Pseudomonas aeruginosa gyrA – DNA gyrase subunit A [P48372]

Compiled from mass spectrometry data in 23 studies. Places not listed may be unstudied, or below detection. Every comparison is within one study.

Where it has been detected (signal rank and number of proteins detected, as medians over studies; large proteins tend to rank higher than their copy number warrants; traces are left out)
- cultured cells (Pseudomonas aeruginosa with Pseudomonas phage WCHPA-P1); rank 120 of 3400 (1 study)
- cultured cells (Pseudomonas aeruginosa with Pseudomonas phage phiKZ); rank 140 of 3000 (2 studies, 130 to 140)
- cultured cells; rank 230 of 2500 (18 studies, middle half 180 to 300)
- intracellular in epithelial cells (Pseudomonas aeruginosa with Homo sapiens); rank 390 of 4200 (1 study)
- pellicle biofilm; rank 470 of 1800 (1 study)

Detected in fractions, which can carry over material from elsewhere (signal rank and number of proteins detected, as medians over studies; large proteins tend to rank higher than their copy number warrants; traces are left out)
- cultured cells, cell surface; rank 220 of 930 (1 study)
- cultured cells, soluble fraction; rank 340 of 2200 (1 study)
- cultured cells, membranes; rank 550 of 3600 (1 study)

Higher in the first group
- Pseudomonas aeruginosa UCBPP-PA14 cells in MOPS minimal medium | nutrient-replete growth vs 48 h nitrogen starvation | 1.9-fold (n=4)